# Anti-MafB immunoprecipitates from MafB-transfected versus untransfected human HEK-293 cells

MafB is a large Maf basic leucine-zipper transcription factor. It is stabilised when the deubiquitinase USP7 removes ubiquitin from it, and it is implicated in multiple myeloma. Human HEK-293 cells were transiently transfected with a MafB expression plasmid and lysed two days later, and MafB complexes were captured with an immobilised anti-MafB antibody. Untransfected cells put through the same immunoprecipitation serve as the control for proteins that stick to the beads or antibody.

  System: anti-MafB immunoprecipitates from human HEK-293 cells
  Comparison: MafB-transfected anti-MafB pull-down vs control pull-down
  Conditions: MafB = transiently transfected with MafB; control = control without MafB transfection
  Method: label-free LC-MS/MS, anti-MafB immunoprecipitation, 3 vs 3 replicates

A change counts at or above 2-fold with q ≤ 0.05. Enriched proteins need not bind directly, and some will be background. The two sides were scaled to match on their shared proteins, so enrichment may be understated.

Of 209 proteins compared, 73 were enriched.

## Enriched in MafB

| gene | description | factor | replicates agreeing | q |
| --- | --- | --- | --- | --- |
| MAFB | Transcription factor MafB | 58-fold | 3/3 | 0.003 |
| DDX21 | Nucleolar RNA helicase 2 | 31-fold | 3/3 | 0.01 |
| YBX3 | Y-box-binding protein 3 | 30-fold | 3/3 | 0.003 |
| RPS8 | Small ribosomal subunit protein eS8 | 25-fold | 3/3 | 0.003 |
| RPS9 | Small ribosomal subunit protein uS4 | 20-fold | 3/3 | 0.003 |
| RPS12 | Small ribosomal subunit protein eS12 | 18-fold | 3/3 | 0.01 |
| SSB | Lupus La protein | 15-fold | 3/3 | 0.01 |
| RPS7 | Small ribosomal subunit protein eS7 | 14-fold | 3/3 | 0.006 |
| RPS6 | Small ribosomal subunit protein eS6 | 13-fold | 3/3 | 0.01 |
| DHX15 | ATP-dependent RNA helicase DHX15 | 12-fold | 3/3 | 0.01 |
| RPL19 | Large ribosomal subunit protein eL19 | 11-fold | 3/3 | 0.01 |
| RPL24 | Large ribosomal subunit protein eL24 | 11-fold | 3/3 | 0.01 |
| RPL3 | Large ribosomal subunit protein uL3 | 11-fold | 3/3 | 0.01 |
| RPS3A | Small ribosomal subunit protein eS1 | 10-fold | 3/3 | 0.01 |
| RPL10 | Large ribosomal subunit protein uL16 | 9.8-fold | 3/3 | 0.01 |
| RPL26 | Large ribosomal subunit protein uL24 | 9.4-fold | 3/3 | 0.02 |
| RPL23A | Large ribosomal subunit protein uL23 | 9.4-fold | 3/3 | 0.01 |
| RPS15A | Small ribosomal subunit protein uS8 | 8-fold | 3/3 | 0.01 |
| RPS4X/RPS4Y2 | Small ribosomal subunit protein eS4, X isoform | 8-fold | 3/3 | 0.01 |
| H1-2 | Histone H1.2 | 7.7-fold | 3/3 | 0.01 |
| XRCC6 | X-ray repair cross-complementing protein 6 | 7.6-fold | 3/3 | 0.03 |
| H1-10 | Histone H1.10 | 7.4-fold | 3/3 | 0.01 |
| YBX1 | Y-box-binding protein 1 | 7.1-fold | 3/3 | 0.01 |
| RPL31 | Large ribosomal subunit protein eL31 | 6.7-fold | 3/3 | 0.01 |
| RPS13 | Small ribosomal subunit protein uS15 | 6.6-fold | 3/3 | 0.02 |
| PGAM5 | Serine/threonine-protein phosphatase PGAM5, mitochondrial | 6.5-fold | 3/3 | 0.01 |
| RPLP0 | Large ribosomal subunit protein uL10 | 5.4-fold | 3/3 | 0.01 |
| RPL27A | Large ribosomal subunit protein uL15 | 5.2-fold | 3/3 | 0.02 |
| NCL | Nucleolin | 4.7-fold | 3/3 | 0.01 |
| RPS19 | Small ribosomal subunit protein eS19 | 4.5-fold | 3/3 | 0.02 |
| SRP14 | Signal recognition particle 14 kDa protein | 4.2-fold | 3/3 | 0.05 |
| RPS17 | Small ribosomal subunit protein eS17 | 4-fold | 3/3 | 0.02 |
| IGF2BP1 | Insulin-like growth factor 2 mRNA-binding protein 1 | 4-fold | 3/3 | 0.03 |

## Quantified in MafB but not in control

| symbol | description | replicates detected |
| --- | --- | --- |
| PARD3 | Partitioning defective 3 homolog | 3/3 |
| ACAD11 | Acyl-CoA dehydrogenase family member 11 | 3/3 |
| RPL17 | Large ribosomal subunit protein uL22 | 3/3 |
| PSME3 | Proteasome activator complex subunit 3 | 3/3 |
| HUWE1 | E3 ubiquitin-protein ligase HUWE1 | 3/3 |
| DLG1 | Disks large homolog 1 | 3/3 |
| NOP10 | H/ACA ribonucleoprotein complex subunit 3 | 3/3 |
| MPP7 | MAGUK p55 subfamily member 7 | 3/3 |
| RSL1D1 | Ribosomal L1 domain-containing protein 1 | 3/3 |
| SRP9 | Signal recognition particle 9 kDa protein | 3/3 |
| MYBBP1A | Myb-binding protein 1A | 3/3 |
| RPL7 | Large ribosomal subunit protein uL30 | 3/3 |
| RPL36A | Large ribosomal subunit protein eL42 | 3/3 |
| GNL3 | Guanine nucleotide-binding protein-like 3 | 3/3 |
| RPL9 | Large ribosomal subunit protein uL6 | 3/3 |
| KRR1 | KRR1 small subunit processome component homolog | 3/3 |
| DDX18 | ATP-dependent RNA helicase DDX18 | 3/3 |
| LIN7C | Protein lin-7 homolog C | 3/3 |
| HP1BP3 | Heterochromatin protein 1-binding protein 3 | 3/3 |
| LYAR | Cell growth-regulating nucleolar protein | 3/3 |
| TOP1 | DNA topoisomerase 1 | 3/3 |
| RBM39 | RNA-binding protein 39 | 3/3 |
| CMSS1 | Protein CMSS1 | 3/3 |
| TSR1 | Pre-rRNA-processing protein TSR1 homolog | 3/3 |
| RPL15 | Large ribosomal subunit protein eL15 | 3/3 |
| GRWD1 | Glutamate-rich WD repeat-containing protein 1 | 3/3 |
| RPL13A/RPL13AP3 | Large ribosomal subunit protein uL13 | 3/3 |
| DKC1 | H/ACA ribonucleoprotein complex subunit DKC1 | 3/3 |
| PPM1G | Protein phosphatase 1G | 3/3 |
| PDCD11 | Protein RRP5 homolog | 3/3 |
| SRPK1 | SRSF protein kinase 1 | 3/3 |
| DIMT1 | Dimethyladenosine transferase | 3/3 |
| PPP1CA | Serine/threonine-protein phosphatase PP1-alpha catalytic subunit | 3/3 |
| LIN28B | Protein lin-28 homolog B | 3/3 |
| MRPS22 | Small ribosomal subunit protein mS22 | 3/3 |
| NOP56 | Nucleolar protein 56 | 3/3 |
| NIFK | MKI67 FHA domain-interacting nucleolar phosphoprotein | 3/3 |
| BYSL | Bystin | 3/3 |
| MRPS23 | Small ribosomal subunit protein mS23 | 3/3 |
| NKRF | NF-kappa-B-repressing factor | 3/3 |

MafB itself is by far the most enriched protein, which confirms the capture worked. Most co-enriched proteins are ribosomal subunits and RNA-binding proteins such as DDX21, YBX3, YBX1, La (SSB) and nucleolin. These often co-purify with overexpressed basic nuclear proteins through shared RNA, so they need not be direct partners; the E3 ligase HUWE1 and the proteasome activator PSME3 were detected only in MafB pull-downs.